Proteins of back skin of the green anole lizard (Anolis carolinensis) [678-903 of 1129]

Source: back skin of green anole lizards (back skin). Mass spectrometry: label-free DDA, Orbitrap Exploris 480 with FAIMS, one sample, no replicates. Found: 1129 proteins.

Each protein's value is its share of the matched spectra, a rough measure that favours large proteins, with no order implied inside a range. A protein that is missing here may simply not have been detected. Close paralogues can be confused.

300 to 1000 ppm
id	protein_name
A0A803TNJ9	Electron transfer flavoprotein subunit alpha, mitochondrial
A0A803TSC2	HECT-type E3 ubiquitin transferase
A0A803TUW3	Enolase N-terminal domain-containing protein
ACADS	Short-chain specific acyl-CoA dehydrogenase, mitochondrial
ADD3	Adducin 3
AGT	Angiotensinogen
aldh3b1	Aldehyde dehydrogenase
AP3B1	AP-3 complex subunit beta
BCAT2	Branched-chain-amino-acid aminotransferase
CDH1	Cadherin-1
chmp2a	Charged multivesicular body protein 2a
dbnl	Drebrin like
DCTN4	Dynactin subunit 4
DDB1	DNA damage-binding protein 1
DDOST	Dolichyl-diphosphooligosaccharide--protein glycosyltransferase 48 kDa subunit
DECR1	2,4-dienoyl-CoA reductase [(3E)-enoyl-CoA-producing]
DLD	Dihydrolipoyl dehydrogenase
DYNC1I2	Dynein cytoplasmic 1 intermediate chain 2
EEF1D	Elongation factor 1-delta
eml2	HELP domain-containing protein
FARSB	phenylalanine--tRNA ligase
FBP1	Fructose-1,6-bisphosphatase 1
FERMT2	Fermitin family member 2
G3BP1	G3BP stress granule assembly factor 1
GLB1	Beta-galactosidase
GPLD1	Glycosylphosphatidylinositol specific phospholipase D1
H9G636	phosphopyruvate hydratase
H9GJG4	Voltage-dependent anion-selective channel protein 3
H9GKR0	Carboxypeptidase
HABP4	Hyaluronan binding protein 4
HNRNPAB	Heterogeneous nuclear ribonucleoprotein A/B
HYOU1	Hypoxia up-regulated protein 1
KIF1B	6-phosphogluconate dehydrogenase, decarboxylating
lemd2	LEM domain-containing protein
LOC100555209	NADP-dependent oxidoreductase domain-containing protein
LOC100557878	Carboxylesterase type B domain-containing protein
LOC100560095	Coatomer subunit gamma
LOC100563651	Queuosine 5'-phosphate N-glycosylase/hydrolase
LOC100567570	Retinol dehydrogenase 16
MATR3	Matrin 3
MRC2	Mannose receptor C type 2
NEXN	Nexilin F-actin binding protein
PI4K2A	Phosphatidylinositol 4-kinase type 2
PLXNB2	Plexin B2
prdx4	thioredoxin-dependent peroxiredoxin
prdx6	Peroxiredoxin-6
PSMB3	Proteasome subunit beta
PSMC3	Proteasome 26S subunit, ATPase 3
PSMD6	26S proteasome non-ATPase regulatory subunit 6
R4GCJ7	Catalase
rcn3	EF-hand domain-containing protein
rpl10	Large ribosomal subunit protein uL16
RRAS	RAS related
SEPTIN7	Septin
SRSF9	Serine and arginine rich splicing factor 9
SYNGR2	Synaptogyrin
TNC	Tenascin C
TPR	Nucleoprotein TPR
TSNARE1	t-SNARE domain containing 1
USP14	Ubiquitin carboxyl-terminal hydrolase
XDH	Xanthine dehydrogenase

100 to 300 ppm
gene_or_accession	name
A0A803SLQ1	Spectrin repeat containing nuclear envelope protein 2
A0A803STI4	Guanine nucleotide-binding protein G(o) subunit alpha
A0A803T7P5	HELP domain-containing protein
A0A803TAB4	Arsenite-resistance protein 2
A0A803TBU5	Collagenase NC10/endostatin domain-containing protein
A0A803THX1	CCR4-NOT transcription complex subunit 1
A0A803TJ13	Hexokinase-2
A0A803TQF9	Tropomyosin 2
A0A803TX71	Zinc finger ZZ-type and EF-hand domain containing 1
ABHD14B	Putative protein-lysine deacylase ABHD14B
ACAA2	Acetyl-CoA acyltransferase 2
ACOX2	Acyl-coenzyme A oxidase
acsl3	long-chain-fatty-acid--CoA ligase
ADK	Adenosine kinase
AHCYL1	Adenosylhomocysteinase like 1
AHSG	Alpha 2-HS glycoprotein
AK2	Adenylate kinase 2
ALYREF	Aly/REF export factor
ankfy1	Ankyrin repeat and FYVE domain containing 1
apex1	DNA repair nuclease/redox regulator APEX1
API5	Apoptosis inhibitor 5
APRT	Adenine phosphoribosyltransferase
ARL8B	ADP ribosylation factor like GTPase 8B
ATP1B3	Sodium/potassium-transporting ATPase subunit beta
ATP6V0A1	V-type proton ATPase subunit a
BCAP31	Endoplasmic reticulum transmembrane protein
blvrb	Biliverdin reductase B
CAMK2B	calcium/calmodulin-dependent protein kinase
CANX	Calnexin
CASK	Calcium/calmodulin dependent serine protein kinase
CAST	Calpastatin
clk2	Secretory carrier-associated membrane protein
COL28A1	Collagen type XXVIII alpha 1 chain
COPB2	Coatomer subunit beta'
CRAT	Carnitine O-acetyltransferase
CRTAC1	Cartilage acidic protein 1
DCXR	Dicarbonyl and L-xylulose reductase
dhrs12	Dehydrogenase/reductase 12
DLST	Dihydrolipoyllysine-residue succinyltransferase component of 2-oxoglutarate dehydrogenase complex, mitochondrial
dmd	ZZ-type domain-containing protein
eci1	Enoyl-CoA delta isomerase 1
EDSCP	
EIF5A2	Eukaryotic translation initiation factor 5A2
ENDOD1	Endonuclease domain containing 1
fam83h	FAM83 N-terminal domain-containing protein
FARSA	phenylalanine--tRNA ligase
FBN2	Fibrillin 2
FKBP9	peptidylprolyl isomerase
FUBP1	Far upstream element binding protein 1
fus	FUS RNA binding protein
G1KBH2	Large ribosomal subunit protein eL14
G1KF46	Coatomer subunit gamma
G1KHN3	Glutaryl-CoA dehydrogenase, mitochondrial
G1KQI2	Laminin subunit beta 2
G1KR52	5'-nucleotidase
gcn1	GCN1 activator of EIF2AK4
gmppb	mannose-1-phosphate guanylyltransferase
GNAI3	Guanine nucleotide-binding protein G(i) subunit alpha-3
GNPDA2	Glucosamine-6-phosphate isomerase
GPD1L	Glycerol-3-phosphate dehydrogenase
gstk1	Glutathione S-transferase kappa
H9G3Z0	VPS9 domain-containing protein
H9G4D3	Immunoglobulin heavy constant mu
H9G6K8	Large ribosomal subunit protein eL22
H9G6U4	LIM zinc-binding domain-containing protein
H9G7Q9	Uncharacterized protein
H9G8G9	Alpha-centractin
H9GB49	WAP domain-containing protein
H9GDJ2	Purine nucleoside phosphorylase
H9GE59	Uncharacterized protein
H9GJ24	Collagen IV NC1 domain-containing protein
H9GJD4	Histidine kinase/HSP90-like ATPase domain-containing protein
H9GMA9	Glycoside hydrolase family 31 N-terminal domain-containing protein
HDAC1	Histone deacetylase 1
HMGB3	High mobility group box 3
HNRNPA0	Heterogeneous nuclear ribonucleoprotein A0
HNRNPD	Heterogeneous nuclear ribonucleoprotein D
hnrnph3	RRM domain-containing protein
IARS2	isoleucine--tRNA ligase
IDH3A	Isocitrate dehydrogenase
idh3b	Isocitrate dehydrogenase
IGF2BP2	Insulin like growth factor 2 mRNA binding protein 2
IPO4	Importin 4
IPO5	Importin 5
ITIH2	Inter-alpha-trypsin inhibitor heavy chain 2
ITIH4	Inter-alpha-trypsin inhibitor heavy chain 4
KCTD12	Potassium channel tetramerization domain containing 12
KHDRBS1	KH RNA binding domain containing, signal transduction associated 1
lasp1	LIM and SH3 domain protein 1
LMAN2	Lectin, mannose binding 2
LOC100551552	Albumin domain-containing protein
LOC100553479	Dehydrogenase/reductase 4
LOC100555644	Sulfotransferase
LOC100556586	L-lactate dehydrogenase
LOC100556794	Peptidase S1 domain-containing protein
LOC100558338	Carboxymethylenebutenolidase homolog
LOC100558536	Carboxymethylenebutenolidase homolog
LOC100559456	RRM domain-containing protein
LOC100560843	Amidase domain-containing protein
LOC100561433	Peptidase metallopeptidase domain-containing protein
LOC100567162	Deoxyribodipyrimidine photo-lyase
LOC103279026	Uncharacterized protein
MACROH2A1	Core histone macro-H2A
MMUT	Methylmalonyl-CoA mutase, mitochondrial
NARS1	Asparagine--tRNA ligase, cytoplasmic
ndufa10	NADH dehydrogenase [ubiquinone] 1 alpha subcomplex subunit 10, mitochondrial
nefm	IF rod domain-containing protein
NNT	proton-translocating NAD(P)(+) transhydrogenase
NPEPL1	Aminopeptidase like 1
NUP93	Nuclear pore complex protein Nup93
NUP98	Nuclear pore complex protein Nup98-Nup96
OGT	UDP-N-acetylglucosamine--peptide N-acetylglucosaminyltransferase 110 kDa subunit
OTUB1	ubiquitinyl hydrolase 1
PAFAH1B1	Lissencephaly-1 homolog
PARVA	Parvin alpha
PDHB	Pyruvate dehydrogenase E1 component subunit beta
PDIA6	Protein disulfide-isomerase A6
PFKP	ATP-dependent 6-phosphofructokinase
PPM1A	Protein phosphatase 1A
ppp1r7	U2A'/phosphoprotein 32 family A C-terminal domain-containing protein
PPP2R2A	Serine/threonine-protein phosphatase 2A 55 kDa regulatory subunit B
PRMT5	Protein arginine N-methyltransferase 5
prx	PDZ domain-containing protein
PSMA2	Proteasome subunit alpha type-2
PSMD8	26S proteasome non-ATPase regulatory subunit 8
PTGR2	Prostaglandin reductase 2
PTK7	Protein tyrosine kinase 7 (inactive)
QDPR	Dihydropteridine reductase
R4GDI2	Fucolectin tachylectin-4 pentraxin-1 domain-containing protein
RAB21	Ras-related protein Rab-21
RAB5B	small monomeric GTPase
RAC1	Ras-related C3 botulinum toxin substrate 1
RANBP1	RAN binding protein 1
rbmx	RRM domain-containing protein
reep5	Receptor expression-enhancing protein
RNPEP	Arginyl aminopeptidase
RPL18	Ribosomal protein L18
RPS17	Small ribosomal subunit protein eS17
RPS25	40S ribosomal protein S25
RRAS2	RAS related 2
sdsl	L-serine ammonia-lyase
sec22b	Vesicle-trafficking protein SEC22b
SEC23A	Protein transport protein SEC23
SEPTIN10	Septin-10
SLC25A13	Solute carrier family 25 member 13
SNX6	Sorting nexin
sorbs1	Sorbin and SH3 domain containing 1
SPAG9	Sperm associated antigen 9
SRSF5	Serine and arginine rich splicing factor 5
SSRP1	FACT complex subunit SSRP1
STAT1	Signal transducer and activator of transcription
STIP1	Stress-induced-phosphoprotein 1
STRAP	Serine-threonine kinase receptor-associated protein
SUCLA2	Succinate--CoA ligase
SUN2	Sad1 and UNC84 domain containing 2
TM7SF3	Transmembrane 7 superfamily member 3
TMEM43	Transmembrane protein 43
TNKS1BP1	Tankyrase 1 binding protein 1
TOM1	Target of myb1 membrane trafficking protein
ubtf	HMG box domain-containing protein
UGGT1	UDP-glucose glycoprotein glucosyltransferase 1
VAMP7	Vesicle-associated membrane protein 7
vps29	Vacuolar protein sorting-associated protein 29
VPS35	Vacuolar protein sorting-associated protein 35
XPNPEP1	X-prolyl aminopeptidase 1